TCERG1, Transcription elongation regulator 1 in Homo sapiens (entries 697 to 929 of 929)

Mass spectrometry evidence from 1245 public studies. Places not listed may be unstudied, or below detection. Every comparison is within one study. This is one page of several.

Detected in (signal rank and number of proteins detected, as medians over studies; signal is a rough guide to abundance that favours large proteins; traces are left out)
hippocampus; no. 2700 of 5000 (2 studies)
subcutaneous adipose tissue; no. 2600 of 4800 (2 studies, 2100 to 3100)
liver; no. 2800 of 5100 (11 studies, middle half 2200 to 3300)
high-grade glioma; no. 2300 of 3500 (2 studies, 1500 to 3100)
gingival fibroblasts (Homo sapiens with Human alphaherpesvirus 1); no. 2800 of 5200 (1 study)
endometrium; no. 2500 of 4000 (1 study)
differentiated neural progenitor cells; no. 3000 of 5900 (1 study)
thoracic aorta; no. 3300 of 6800 (1 study)
bone marrow mesenchymal progenitor cells; no. 2300 of 3500 (1 study)
soleus muscle; no. 3100 of 5800 (1 study)
perirhinal cortex; no. 2900 of 4900 (1 study)
left ventricle; no. 3300 of 6200 (3 studies, 2700 to 4200)
jejunal enteroids; no. 3500 of 6700 (1 study)
rectal cancer; no. 2700 of 4000 (1 study)
right atrium; no. 3100 of 5200 (2 studies, 3100 to 3200)
temporal cortex; no. 3200 of 4800 (2 studies, 2800 to 3500)
left atrium; no. 3400 of 5300 (1 study)
anterior lens capsule; no. 3400 of 5500 (1 study)
skeletal muscle; no. 3300 of 4900 (2 studies, 3100 to 3400)
germinal vesicle oocytes; no. 3700 of 6000 (1 study)
jejunal enterocytes; no. 3800 of 6200 (1 study)
myocardium; no. 3800 of 6000 (1 study)
2-cell embryo; no. 3800 of 6100 (1 study)
substantia nigra; no. 3600 of 5200 (1 study)
interventricular septum; no. 3700 of 5400 (1 study)
jejunal mucosa; no. 4000 of 6400 (1 study)
white matter; no. 4300 of 6900 (1 study)

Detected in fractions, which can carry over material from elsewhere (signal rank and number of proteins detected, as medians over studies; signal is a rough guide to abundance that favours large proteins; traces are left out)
HAP1 cells, nucleus; no. 95 of 2400 (1 study)
HEK293T cells, gel filtration complex fractions; no. 110 of 1500 (1 study)
glioblastoma cells, culture medium; no. 140 of 2300 (1 study)
K562 cells, NP-40-soluble fraction; no. 230 of 5400 (1 study)
Huh7 cells, nucleus; no. 210 of 4200 (1 study)
fibroblasts, nucleus; no. 260 of 6600 (1 study)
fibroblasts, nucleus (Homo sapiens with Murine respirovirus); no. 270 of 6600 (1 study)
Jurkat cells, nucleus; no. 170 of 1900 (1 study)
HEK293 cells, chromatin; no. 280 of 4500 (1 study)
REH cells, nucleus; no. 150 of 1400 (1 study)
fetal cortex cerebroids, soluble ECM fraction; no. 230 of 2800 (1 study)
KBM-7 cells, chromatin; no. 270 of 3200 (1 study)
HAP1 cells, mitochondria; no. 260 of 2700 (1 study)
HEK293 cells, nucleoplasm; no. 300 of 3700 (2 studies, 220 to 380)
U2OS cells, nucleus; no. 280 of 3100 (1 study)
BEAS-2B cells, nucleus; no. 310 of 3600 (1 study)
HEK293F cells, nucleus; no. 410 of 5100 (1 study)
SU-DHL-5 cells, chromatin; no. 340 of 3400 (1 study)
foreskin fibroblasts, nucleus; no. 420 of 4500 (1 study)
fetal cortex cerebroids, cellular CHAPS-soluble fraction; no. 320 of 2700 (1 study)
PC-3 cells, membranes; no. 430 of 4600 (1 study)
coronary artery endothelial cells, nucleus; no. 230 of 1200 (1 study)
HD-MB03 cells, nucleus; no. 310 of 2200 (1 study)
HBEC34-KT cells, culture medium; no. 500 of 5000 (1 study)
HEK293 cells, Sarkosyl-soluble fraction; no. 410 of 3300 (1 study)
cerebral cortex, sarkosyl-insoluble fraction; no. 340 of 1800 (1 study)
HEK293F cells, sucrose cushion pellet; no. 370 of 2000 (1 study)
MDA-MB-231 cells, nucleus; no. 570 of 4600 (1 study)
kidney organoids, cellular fraction; no. 540 of 4100 (1 study)
HL-60 cells, nucleus; no. 350 of 1600 (2 studies, 230 to 470)
HEK293 cells, soluble fraction; no. 610 of 4300 (1 study)
RPE1 cells, chromatin; no. 660 of 4600 (1 study)
MDA-MB-231 cells, sheddome supernatant; no. 470 of 2100 (1 study)
brain microvascular endothelial cells, extracellular vesicles; no. 580 of 2900 (1 study)
BLaER1 cells, chromatin; no. 790 of 4800 (1 study)
pancreatic cancer cell lines, culture medium; no. 760 of 4100 (1 study)
HCT116 cells, nucleus; no. 660 of 3100 (4 studies, 410 to 1000)
LS1034 cells, culture medium; no. 940 of 5700 (1 study)
iPSC-derived cardiac fibroblast matrix, decellularized extracellular matrix; no. 940 of 5700 (1 study)
glioblastoma cells, mitochondria-associated membranes; no. 1100 of 7500 (1 study)
kidney organoids, extracellular matrix; no. 760 of 3500 (1 study)
U2OS cells, microtubule-enriched residue; no. 700 of 2800 (1 study)
naive pluripotent stem cells, chromatin; no. 1000 of 5600 (1 study)
lung cancer cell lines, culture medium; no. 860 of 4100 (1 study)
Huh7 cells, cytoplasm; no. 1000 of 5700 (1 study)
colorectal cancer cell lines, culture medium; no. 890 of 4100 (1 study)
fetal cortex cerebroids, insoluble extracellular matrix fraction; no. 710 of 2500 (1 study)
MIA PaCa-2 cells, culture medium; no. 760 of 2600 (1 study)
HCT116 cells, membranes; no. 1000 of 3800 (1 study)
iPSC-derived cortical neurons, insoluble fraction; no. 960 of 3200 (1 study)
HEK293T cells, microsomes; no. 1300 of 5600 (1 study)
cancer-associated fibroblasts, culture medium; no. 1100 of 4100 (1 study)
K562 cells, lysosomes; no. 1100 of 3700 (1 study)
Jurkat cells, extracellular vesicles; no. 1300 of 4600 (1 study)
engineered vascular tissue, soluble extract; no. 1700 of 8100 (1 study)
A549 cells, early endosomes (Homo sapiens with Influenza A virus); no. 1700 of 7400 (1 study)
engineered vascular tissue, ECM-enriched extract (guanidine); no. 1800 of 7800 (1 study)
foreskin fibroblasts, cytoplasm; no. 1600 of 5900 (1 study)
fibroblasts, organelles; no. 1800 of 6700 (1 study)

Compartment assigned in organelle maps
nucleus; U2OS cells, NCI-H1568 cells, NCI-H1975 cells, NCI-H2009 cells, NCI-H727 cells, Flp-In 293 cells, liver, HEK293 cells, SGBS adipocytes, SGBS preadipocytes, CFBE41o- cells

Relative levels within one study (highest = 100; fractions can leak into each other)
OCI-AML3 cells 100, PLB-985 cells 94, SIG-M5 cells 92, UT-7 cells 89, down to KG-1 cells 46
A375 cells 100, RPMI-7951 cells 91, SH-4 cells 79, SK-MEL-1 cells 71, down to SK-MEL-3 cells 49
2102Ep cells 100, embryonic stem cells 81, foreskin fibroblasts 20
stromal vascular fraction 100, white adipose tissue 38, adipocytes 23
HPAC cells 100, SW1990 cells 47, Panc 10.05 cells 46, MIA PaCa-2 cells 45, down to AsPC-1 cells 28
A2780 cells 100, OVSAHO cells 76, KURAMOCHI cells 62, ES-2 cells 59, down to SK-OV-3 cells 37
fractions of neural stem cells: nucleus 100, whole 33, cytosol 20

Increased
primary human brain astrocytes cultured from healthy cortical tissue; HIV-1 and SARS-CoV-2 co-infection vs mock: 1.4x (n=3)
sorted CD14++CD16- classical blood monocytes of adults; ARDS vs healthy control: 2.2x (n=4)
human BxPC-3 pancreatic ductal adenocarcinoma cells; RS-35d (20 µM, 24 h) vs DMSO vehicle: 2.1x (n=3)
colon tissue of patients with metastatic colorectal cancer; primary colorectal carcinoma vs normal adjacent mucosa: 2.1x (n=4)
esophageal biopsies from humans; Barrett's esophagus vs normal esophagus: 7x (n=5)
human HCT116 cells; indisulam (24 h) vs DMSO: 1.6x (n=6)
crude chromatin fraction of human HEK293 cells; heat shock vs control: 1.9x (n=3)
crude chromatin fraction of human HEK293 cells; heat shock followed by recovery vs control: 1.5x (n=3)
urea-soluble insoluble fraction of human HEK293 cells transfected with huntingtin exon 1 constructs; Httex1 72Q vs Httex1 16Q: 7.5x (n=3)
urea-soluble insoluble fraction of human HEK293 cells transfected with huntingtin exon 1 constructs; Httex1 72Q-GFP vs GFP alone: 1.9x (n=3)
human induced pluripotent stem cells 201B7 vs human dermal fibroblasts HDF1388 in culture; iPSC 201B7 vs parental dermal fibroblasts: 2.9x (n=3)
liver tissue from patients with hepatocellular carcinoma; hepatocellular carcinoma tumor vs adjacent non-tumor tissue: 3x (n=124)
formalin-fixed paraffin-embedded liver tissue from patients with hepatocellular carcinoma; lymphocyte-rich hepatocellular carcinoma vs adjacent normal tissue: 2.5x (n=13)
extracellular vesicles secreted by human MOLM-14 acute myeloid leukemia cells; 100 nM crenolanib vs DMSO control: 1.3x (n=3)
immortalized human skeletal muscle cells (7304.1 line) in differentiation medium vs immortalized human skeletal muscle cells (7304.1 line) in proliferation medium; differentiation medium vs proliferation medium: 1.5x (n=3)
formalin-fixed paraffin-embedded pancreas tissue from people; acinar cell carcinoma vs normal: 2.4x (n=9)
formalin-fixed paraffin-embedded pancreas tissue from people; pancreatoblastoma vs normal: 3x (n=9)
formalin-fixed paraffin-embedded pancreas tissue from people; pancreatic ductal adenocarcinoma vs normal: 2x (n=9)
human PSN1 pancreatic cancer cells; JNJ-64619178 plus indisulam (96 h) vs DMSO: 1.5x (n=8)
culture supernatant of human U937 cells; TNF plus Smac mimetic plus IDN-6556 (7 h) vs untreated: 3.6x (n=4)
tissue-engineered human veins; reconditioning with whole blood vs decellularized: 1.9x (n=15)

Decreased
human 22Rv1 prostate cancer cells vs human RWPE-1 benign prostate epithelial cells; 22Rv1 prostate cancer cells vs benign RWPE-1 cells, both in MEM: 1.7x (n=3)
human A1847 ovarian cancer cells; thalidomide-degrader-resistant vs parental: 2.5x (n=4)
primary B cells isolated from human peripheral blood and cultured; EBV infection (14 days) vs uninfected: 1.3x (n=3)
primary B cells isolated from human peripheral blood and cultured; EBV infection (28 days) vs uninfected: 1.3x (n=3)
human bone marrow-derived mesenchymal stromal cells expanded in culture; adipogenic differentiation (14 days) vs undifferentiated: 2.2x (n=5)
human cerebral organoids derived from stem cells; day 70 vs day 0 of differentiation: 1.3x (n=4)
human cerebral organoids derived from stem cells; day 120 vs day 0 of differentiation: 1.4x (n=4)
cortical neurons differentiated from human induced pluripotent stem cells vs neural progenitor cells differentiated from human induced pluripotent stem cells; neurons vs neural progenitor cells: 1.9x (n=6)
10-week cortical organoids differentiated from human induced pluripotent stem cells vs human induced pluripotent stem cells (UCLiOO017-A-1 line); cortical organoids (IDMA medium) vs undifferentiated iPSCs: 1.9x (n=3)
10-week cortical organoids differentiated from human induced pluripotent stem cells vs human induced pluripotent stem cells (UCLiOO017-A-1 line); cortical organoids (BrainPhys medium) vs undifferentiated iPSCs: 4.4x (n=3)
human HCT116 colorectal cancer cells; CSC-enriched spheroids in serum-free 3D culture vs adherent parental cells in serum-containing medium: 1.5x (n=3)
AIFM1 complex size-exclusion fractions (100-200 kDa) of lysates from human HEK293T cells; AIFM1 knockout vs wild type: 1.5x (n=4)
human HEK293T cells; cysteine-free medium vs complete medium (24 h): 1.9x (n=4)
human HEK293T cells; MG132 vs DMSO in cysteine-free medium: 1.6x (n=4)
human induced pluripotent stem cells undergoing hepatogenic differentiation; day 12 of hepatogenic differentiation vs day 0 undifferentiated: 2x (n=4)
human induced pluripotent stem cells undergoing hepatogenic differentiation; day 12 of HC3X differentiation vs day 0 undifferentiated: 2.1x (n=4)
human induced pluripotent stem cells undergoing hepatogenic differentiation; day 20 of HC3X differentiation vs day 0 undifferentiated: 2.7x (n=4)
human hTERT RPE-1 retinal pigment epithelial cells; ionizing radiation-induced senescence vs proliferating cells: 2.4x (n=4)
H9 human embryonic stem cells differentiating into induced neurons by NGN2 induction; day 1 vs day 0 of neuronal differentiation: 2.5x (n=2)
H9 human embryonic stem cells differentiating into induced neurons by NGN2 induction; day 2 vs day 0 of neuronal differentiation: 3.3x (n=2)
H9 human embryonic stem cells differentiating into induced neurons by NGN2 induction; day 4 vs day 0 of neuronal differentiation: 2.2x (n=2)
H9 human embryonic stem cells differentiating into induced neurons by NGN2 induction; day 6 vs day 0 of neuronal differentiation: 1.6x (n=2); this study has 4 more such comparisons
human iPSC-derived NGN2-induced glial-free excitatory neurons (igNeurons) differentiated from iPSCs; 9 days of differentiation vs undifferentiated iPSCs: 1.5x (n=3)
human iPSC-derived NGN2-induced glial-free excitatory neurons (igNeurons) differentiated from iPSCs; day 40 neurons vs undifferentiated iPSCs: 3.4x (n=3)
human iPSC-derived cells carrying doxycycline-inducible NGN2, cultured feeder-free; day 14 of neuronal induction vs undifferentiated iPSCs: 1.6x (n=3)
decellularized extracellular matrix deposited by iPSC-derived cardiac fibroblasts; pro-fibrotic conditions (no bFGF, higher seeding density) vs control (bFGF): 1.9x (n=3)
human iPSC-derived cardiomyocytes; day 60 vs day 5 of maturation, cTnC D65A mutant: 4x (n=3)
human iPSC-derived endothelial cells vs human induced pluripotent stem cells; iPSC-derived endothelial cells (day 21) vs undifferentiated iPSCs: 1.9x (n=3)
human KOLF2.1J iPSCs differentiated into neurons in culture; day 14 of neuronal differentiation vs undifferentiated iPSCs: 1.6x (n=5)
human KOLF2.1J iPSCs differentiated into neurons in culture; day 21 of neuronal differentiation vs undifferentiated iPSCs: 1.9x (n=5)
human KOLF2.1J iPSCs differentiated into neurons in culture; day 28 of neuronal differentiation vs undifferentiated iPSCs: 1.8x (n=5)
human Ff-I01 iPSCs differentiated into hepatocyte-like cells in 2D culture; day 21 of differentiation vs day 0 iPSCs: 1.9x (n=3)
NP-40-soluble proteins of human K562 cells; heat shock (0 h recovery) vs mock shock: 1.4x (n=3)
lysosomes isolated by Lyso-IP from human K562 CRISPRi cells (total lysosomal extract); ATP6V1E1 knockdown vs non-targeting control: 2.3x (n=3)
human LNCaP prostate cancer cells grown as 3D organoids in matrix; apalutamide-resistant vs parental: 2.1x (n=4)
human LNCaP prostate cancer cells vs human RWPE-1 benign prostate epithelial cells; LNCaP prostate cancer cells vs benign RWPE-1 cells, both in MEM: 1.7x (n=3)
monocyte-derived myeloid cells from healthy human blood donors vs monocytes from healthy human blood donors; M2 macrophages vs monocytes: 1.8x (n=3)
human MDA-MB-231 breast cancer cells; palbociclib (7 days) vs DMSO, in serum-containing medium: 1.9x (n=2)
human MDA-MB-231 breast cancer cells; palbociclib (7 days) vs DMSO, serum-free medium for the last 24 h: 1.6x (n=3)
human MDA-MB-231 breast cancer cells vs human MCF-10A breast epithelial cells; MDA-MB-231 triple-negative breast cancer cells vs non-tumorigenic MCF-10A cells: 1.8x (n=9)
human MO3.13 oligodendroglial cell line; PMA vs untreated: 1.5x (n=3)
primary human myotubes differentiated in culture from skeletal muscle myoblasts in serum-free medium; day 10 vs day 1 of differentiation, without IGF1: 1.6x (n=4)
primary human myotubes differentiated in culture from skeletal muscle myoblasts in serum-free medium; day 10 vs day 1 of differentiation, with IGF1: 1.7x (n=4)
human PC3 prostate cancer cells vs human RWPE-1 benign prostate epithelial cells; PC3 prostate cancer cells vs benign RWPE-1 cells, both in MEM: 1.5x (n=3)
human ReNcell neural stem cells differentiated into neurons; day 8 vs day 0 of neuronal induction, 2D culture: 1.4x (n=2)
human ReNcell neural stem cells differentiated into neurons; day 18 vs day 0 of neuronal induction, 2D culture: 1.6x (n=2)
human ReNcell neural stem cells differentiated into neurons; day 18 vs day 0 of neuronal induction, 3D culture: 1.4x (n=2)
human SH-SY5Y neuroblastoma cells; retinoic acid (7 days) vs vehicle: 1.7x (n=3)
human SUM159 breast cancer cells; MZ1-resistant vs parental: 1.6x (n=4)
human WI-38 fibroblast cells; aging vs control: 1.9x

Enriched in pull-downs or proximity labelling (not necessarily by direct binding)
streptavidin pull-downs from human 16HBE bronchial epithelial cells; CAR-BirA BioID vs control construct: 6.9x (n=4)
streptavidin pull-downs of biotinylated proteins from human A549 cells expressing BRD9-TurboID vs streptavidin pull-downs of biotinylated proteins from human A549 cells expressing mCherry-TurboID; BRD9-TurboID vs mCherry-TurboID control: 26x (n=3)
PhastID proximity-labeling streptavidin pull-downs from human A549 cells; KRAS G12V PhastID pull-down vs no-bait control: 2.6x (n=3)
streptavidin pull-downs of biotinylated ubiquitin probes from human cell lysate; Ub-ADPr probe pull-down vs Ub75 control probe, without H2O2: 5x (n=3)
anti-EZH2 pull-downs from human DIPG007 diffuse midline glioma cells vs anti-IgG control pull-downs from human DIPG007 diffuse midline glioma cells; EZH2 pull-down vs IgG control: 13x (n=3)
lncRNA RAP-MS pull-downs from human foreskin fibroblasts lytically infected with HCMV Toledo; RNA1.2 sense probe vs antisense probe: quantified only in RNA1.2 sense (n=2)
lncRNA RAP-MS pull-downs from human foreskin fibroblasts lytically infected with HCMV Toledo; RNA4.9 sense probe vs antisense probe: quantified only in RNA4.9 sense (n=2)
streptavidin pull-downs of biotinylated proteins from human HAP1 cells; TurboID-PARP7 pull-down vs parental cells without TurboID: 14x (n=3)
streptavidin pull-downs from human HCT116 cells; RPN11-tag pull-down vs untagged wild-type control, both crosslinked: 2.1x (n=2)
streptavidin pull-downs of biotinylated proteins from human HEK293 Flp-In T-REx cells expressing FLAG-TurboID constructs; full-length RNPS1-TurboID vs NLS-TurboID control: 2.8x (n=4)
streptavidin pull-downs of biotinylated proteins from human HEK293 Flp-In T-REx cells expressing Myc-UltraID constructs; full-length RNPS1-UltraID vs NLS-UltraID control: 7.2x (n=4)
anti-FLAG pull-downs from human HEK293 cells stably expressing FLAG-HA-EPOP vs anti-FLAG pull-downs from human HEK293 cells stably expressing FLAG-HA-GFP; EPOP L40A pull-down vs GFP alone: 2.4x (n=4)
anti-FLAG pull-downs from human HEK293 cells stably expressing FLAG-HA-EPOP vs anti-FLAG pull-downs from human HEK293 cells stably expressing FLAG-HA-GFP; EPOP C-terminal mutant pull-down vs GFP alone: 2.8x (n=4)
pull-downs with recombinant AMP-Rlig1 from lysates of human HEK293 Rlig1-knockout cells vs pull-downs with beads alone from lysates of human HEK293 Rlig1-knockout cells; AMP-Rlig1 pull-down vs bead control, unstressed cells: 6.1x (n=3)
pull-downs with recombinant K57A-Rlig1 from lysates of human HEK293 Rlig1-knockout cells vs pull-downs with beads alone from lysates of human HEK293 Rlig1-knockout cells; K57A-Rlig1 pull-down vs bead control, unstressed cells: 4.7x (n=3)
pull-downs with recombinant K57A-Rlig1 from lysates of human HEK293 Rlig1-knockout cells vs pull-downs with beads alone from lysates of human HEK293 Rlig1-knockout cells; K57A-Rlig1 pull-down vs bead control, menadione-treated cells: 3x (n=3)
GlcNAz click-chemistry pull-downs from human HEK293T cells; GlcNAz labeling vs no GlcNAz: 6x (n=3)
anti-FLAG pull-downs from human HEK293T cells; FLAG-Nup50 (aa 1-120) pull-down vs empty vector: quantified only in FLAG-Nup50 1-120 (n=3)
anti-GFP chromatin pull-downs from human HEK293T cells with doxycycline-induced GFP-tagged protein; ZBTB7A-GFP pull-down vs GFP alone: quantified only in ZBTB7A-GFP (n=2)
streptavidin pull-downs from human HEK293T cells expressing TurboID, treated with biotin; TurboID-FOXQ1 pull-down vs TurboID alone: 5.5x (n=4)
streptavidin pull-downs of biotinylated proteins from human HEK293T cells expressing BioID-Myc constructs; BioID-Myc-EYA4 pull-down vs BioID-Myc alone: 3.3x (n=4)
streptavidin pull-downs from human 293T cells expressing TurboID; TurboID-FOXD1 pull-down vs TurboID alone: 3.6x (n=3)
streptavidin pull-downs from human 293T cells expressing TurboID; TurboID-FOXI1 pull-down vs TurboID alone: 3x (n=3)
streptavidin pull-downs from human 293T cells expressing TurboID; TurboID-FOXN4 pull-down vs TurboID alone: 3.3x (n=3)
anti-GFP pull-downs from human HEK293T cells expressing EGFP-RBM10 vs anti-GFP pull-downs from human HEK293T cells expressing EGFP; EGFP-RBM10 pull-down vs EGFP alone, both untreated: quantified only in RBM10 untreated (n=3)
anti-Flag pull-downs from human HEK293T cells; Flag-p62 pull-down vs empty vector pull-down: 9.5x (n=3)
anti-GFP pull-downs from human HEK293T cells transfected with GFP constructs; BBS4-GFP pull-down vs GFP alone: 2x (n=4)
anti-FLAG pull-downs from nuclear extract of human induced pluripotent stem cells; MBD3-3xFLAG pull-down vs untagged control pull-down: quantified only in MBD3-FLAG (n=3)
RIME pull-downs from human LNCaP prostate cancer cells; ARNTL pull-down vs IgG, cells treated with enzalutamide for 48 h: 2.4x (n=4)
RIME pull-downs from human MCF-7 cells; TRIM24 pull-down vs IgG: 5x (n=4)
RIME pull-downs from human MCF-7 cells; ERα pull-down vs IgG, both DMSO-treated: 3.1x (n=4)
RIME pull-downs from human MCF7 cells; anti-ER pull-down vs rabbit IgG, both DMSO-treated: 7.9x (n=4)
RIME pull-downs from human MCF7 cells; anti-ER pull-down vs rabbit IgG, both Nutlin-treated: 9.7x (n=4)
RIME pull-downs from human OCI-Ly7 lymphoma cells; anti-PCGF6 pull-down vs rabbit IgG, DMSO-treated cells: 2.5x (n=4)
nucleic acid affinity pull-downs from lysates of human THP-1 cells; poly(I:C) vs poly(C): quantified only in poly(I:C) (n=4)
pull-downs from nuclear and chromatin lysates of human THP-1 cells; CDK11 pull-down vs rabbit IgG, OTS964-treated cells: quantified only in CDK11 OTS964 (n=3)
streptavidin pull-downs from human U2OS cell lines stably expressing TurboID constructs; TurboID-PML wild type vs TurboID alone: quantified only in PML WT (n=3)
streptavidin pull-downs from human U2OS Flp-In T-REx cells expressing TurboID fusions, induced with tetracycline for 24 h; TurboID-TAp53β pull-down vs TurboID alone: 4x (n=3)

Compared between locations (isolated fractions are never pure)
Homo sapiens; embryonal carcinoma cells vs foreskin fibroblasts: 5.4x higher (n=3)
Homo sapiens A549 cells; late vs early endosomes, infected without amphotericin B: 1.7x lower (n=3)
Homo sapiens; primary adipocytes vs stromal vascular fraction: 4.3x lower (n=7)
guanidine-HCl extracts of thoracic aortic aneurysm tissue from patients; heparin cation exchange peak vs protein extract: 18x higher (n=4)
archival FFPE triple-negative breast cancer tissue, laser-microdissected cellular neighborhoods; immune-enriched vs tumor-enriched cellular neighborhood: 1.6x lower (n=4)
Homo sapiens CD4+ T cells; nucleus vs cytosol, resting cells: 2.6x higher (n=3)
FACS-sorted cells from human cerebral organoids carrying a DCX-YFP reporter; DCX-YFP positive vs negative cells, time point 2: 7.1x lower (n=3)
Homo sapiens cultured cells; nucleus vs cytoplasm in mock-infected cells: 16x higher (n=4)
Homo sapiens; embryonic stem cells vs foreskin fibroblasts: 4.1x higher (n=3)
Homo sapiens; fibroblasts vs iPSCs: 1.5x lower (n=3)
Homo sapiens; foreskin fibroblasts vs H9 embryonic stem cells: 1.4x lower (n=3)
Homo sapiens; foreskin fibroblasts vs HS980 embryonic stem cells: 1.6x lower (n=3)
Homo sapiens foreskin fibroblasts; nuclear vs cytoplasmic fraction, mock-infected: 6.6x higher (n=3)
Homo sapiens HEK293F cells; nuclear fraction vs cytoplasmic fraction: 7.9x higher (n=4)
human HEK293T cells expressing cleavable epitope-tagged REEP5; microsomes vs cell lysate: 1.5x lower (n=3)
Homo sapiens; Huh-7 Lunet hepatoma cells vs HEK293 cells: 2x lower (n=4)
Homo sapiens; HUVECs vs iPSCs: 2.5x lower (n=3)
Homo sapiens iPSC-derived cortical neurons; neurites vs somata, wild-type ZNF804A: 2.3x lower (n=5)
sorted cells of the IDH1-mutant astrocytoma-derived line LGG275 after growth factor withdrawal; CD44-negative GLAST-negative oligodendrocyte-like cells vs CD44-positive GLAST-positive astrocyte-like cells: 1.7x higher (n=3)
Homo sapiens; low-density vs normal-density neutrophils, both from G-CSF-treated donors: 2.6x higher (n=6)
extracellular vesicles from human MDA-MB-231 breast cancer cells; MoVes vs small EVs: 3.1x lower (n=3)
Homo sapiens; monocytes vs CD8+ T cells: 1.7x lower (n=4)
human neural stem cells; nucleus vs whole cell input: 3x higher (n=4)
human neural stem cells; nucleus vs cytosol: 4.8x higher (n=4)
Homo sapiens; PC3 vs 22RV1 cells, both vehicle controls in full medium: 2.4x higher (n=2)
Homo sapiens trophectoderm stem cells; extruded nanovesicles vs whole cell lysate: 2.6x lower (n=5)
Homo sapiens; whole adipose tissue vs stromal vascular fraction: 2.5x lower (n=7)

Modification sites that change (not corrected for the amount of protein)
K500 acetylation (O14776): human HAP1 cells; MS-275 (3 µM, 24 h) vs untreated: 1.3x lower (n=3)
K500 acetylation (O14776): human JJN3 multiple myeloma cells; KANSL2 knockout vs wild type: 1.8x lower (n=4)
T591 phosphorylation (O14776): human cardiac myocytes (HCM) in culture; 10% serum (10 min) vs untreated: 8.2x higher (n=4)